== Arabidopsis thaliana At1g49975 – AT1G49975 protein ==

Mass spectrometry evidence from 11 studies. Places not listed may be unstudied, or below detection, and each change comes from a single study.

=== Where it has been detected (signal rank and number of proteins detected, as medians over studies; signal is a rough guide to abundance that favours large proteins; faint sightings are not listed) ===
• leaf	rank 1400 of 3200 (2 studies, 1100 to 1700)
• seedling	rank 2800 of 5000 (3 studies, 2700 to 3500)
• whole plant	rank 3400 of 5300 (2 studies, 2600 to 4300)

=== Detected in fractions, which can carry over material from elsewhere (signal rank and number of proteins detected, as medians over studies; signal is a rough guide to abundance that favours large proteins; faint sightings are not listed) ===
• shoot, thylakoids	rank 290 of 2600 (1 study)

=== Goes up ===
• 48 h white light vs 0 h (etiolated) — whole seedlings of Arabidopsis thaliana Col-0 grown 3 days in the dark — 1.6× (n=3)

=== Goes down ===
• ciaf1-1 mutant vs wild type Col-0 — leaves of mature rosette of Arabidopsis thaliana — 2× (n=2)
• gun1-101 clpc1 double mutant (20 days) vs wild type (11 days) — seedlings of Arabidopsis thaliana Col-0 — 2.6× (n=3)
• lincomycin vs untreated, in gun1-102 mutant — 6-day-old Arabidopsis thaliana gun1-102 mutant seedlings — quantified only in gun1 control (n=3)
• nitrogen starvation vs control with nitrogen — Arabidopsis thaliana Col-0 plants — 3.7× (n=4)
• nitrogen starvation vs control with nitrogen, in atg5 knockout — Arabidopsis thaliana plants — 7.7× (n=4)
• nitrogen starvation vs control with nitrogen, in atg7 knockout — Arabidopsis thaliana plants — 5.1× (n=4)